== Rattus norvegicus Gsta6 Glutathione S-transferase A6 ==

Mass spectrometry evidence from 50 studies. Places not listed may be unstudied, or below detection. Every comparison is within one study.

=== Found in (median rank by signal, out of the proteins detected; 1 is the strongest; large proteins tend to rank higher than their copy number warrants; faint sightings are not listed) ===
- primary hepatocytes; #84 of 2200 (1 study)
- bone marrow mesenchymal stromal cells; #820 of 7300 (1 study)
- testis; #880 of 3000 (4 studies, 590 to 900)
- Sertoli cells; #1100 of 4400 (1 study)
- cochlea; #780 of 2000 (1 study)
- cerebral cortex; #1300 of 3900 (1 study)
- PC12 cells; #1200 of 2900 (2 studies, 580 to 1800)
- skeletal muscle; #1400 of 3400 (1 study)
- spinal cord; #1800 of 5500 (4 studies, 190 to 2000)
- lateral septum; #1500 of 3800 (1 study)
- neurointermediate lobe of pituitary; #2100 of 7400 (2 studies, 1700 to 2400)
- cultured neuronal cells; #1900 of 6300 (1 study)
- kidney; #1800 of 5100 (5 studies, 1400 to 4300)
- spinal dorsal horn; #1000 of 1700 (1 study)
- liver; #1500 of 3400 (9 studies, middle half 1300 to 2100)
- frontal cortex; #1900 of 5800 (2 studies, 1500 to 2400)
- spermatocytes; #1800 of 4300 (1 study)
- lung; #2400 of 7600 (2 studies, 1400 to 3300)
- submandibular gland; #1900 of 4700 (1 study)
- right atrium; #2100 of 5700 (1 study)
- visual cortex; #1200 of 1900 (1 study)
- left atrium; #2200 of 5600 (1 study)
- hippocampus; #2000 of 4600 (8 studies, middle half 1600 to 2400)
- kidney tubules; #2300 of 5900 (1 study)
- brain; #1800 of 3200 (4 studies, 1400 to 2100)
- heart left ventricle; #1800 of 3300 (1 study)
- spleen; #1700 of 2600 (1 study)
- right ventricle; #2500 of 5300 (1 study)
- spermatids; #2300 of 4200 (1 study)
- neocortex; #2200 of 3300 (1 study)
- medial prefrontal cortex; #2600 of 4500 (1 study)
- heart; #2200 of 3300 (2 studies, 1300 to 3200)
- medial amygdala; #2700 of 4500 (1 study)
- left ventricle; #2900 of 5400 (1 study)
- thymus; #2600 of 3800 (1 study)
- trigeminal ganglion; #3000 of 4800 (1 study)
- nucleus accumbens; #3500 of 5900 (2 studies, 3100 to 3800)
- glomerulus; #3900 of 6200 (1 study)

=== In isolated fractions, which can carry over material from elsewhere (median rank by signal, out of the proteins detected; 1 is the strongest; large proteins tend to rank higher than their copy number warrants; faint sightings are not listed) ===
- primary hepatocytes, culture medium; #94 of 720 (1 study)

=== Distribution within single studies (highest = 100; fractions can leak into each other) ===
- testis 100, kidney 28, liver 25, brain 25, down to lung 11
- testis 100, skeletal muscle 52, kidney 31, lung 15

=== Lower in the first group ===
- pregnancy (day 18 of gestation) vs non-pregnant, in liver of adult female Wistar rats: 1.8-fold (n=7)

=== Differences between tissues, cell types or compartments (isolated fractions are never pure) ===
- kidney vs lung, in Rattus norvegicus: 2.8-fold higher (n=8, technical repeats)
- tubules vs glomeruli, after ex vivo perifusion, in Rattus norvegicus: 3.7-fold higher (n=3)
- lung vs kidney, in Rattus norvegicus: 2.1-fold lower (n=4)
- leg muscle vs kidney, in Rattus norvegicus: 1.8-fold higher (n=4)
- testis vs liver, both fresh frozen, in Rattus norvegicus: 3.7-fold higher (n=4)
- testis vs kidney, in Rattus norvegicus: 3.4-fold higher (n=4)
- testis vs liver, in Rattus norvegicus: 2.3-fold higher (n=3)